**P09206, Tubulin beta-3 chain, Gallus gallus**

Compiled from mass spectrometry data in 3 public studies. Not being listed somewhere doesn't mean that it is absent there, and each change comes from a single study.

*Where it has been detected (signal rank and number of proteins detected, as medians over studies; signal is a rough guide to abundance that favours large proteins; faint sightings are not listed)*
midbrain; #100 of 5800 (1 study)
skeletal muscle; #200 of 1000 (1 study)
egg vitelline membrane; #69 of 120 (1 study)
liver; #270 of 1200 (1 study)